== Chlamydomonas reinhardtii Chlorophyll a-b binding protein, chloroplastic (LhcI-7) ==

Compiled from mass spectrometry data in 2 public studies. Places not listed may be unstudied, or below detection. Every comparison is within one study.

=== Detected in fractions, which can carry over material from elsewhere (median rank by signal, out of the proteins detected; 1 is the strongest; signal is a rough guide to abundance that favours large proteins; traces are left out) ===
  cultured cells, thylakoids; rank 27 of 2200 (1 study)
  thylakoids, BN-PAGE gel region; rank 33 of 820 (1 study)
  cultured cells, membranes; rank 120 of 1800 (1 study)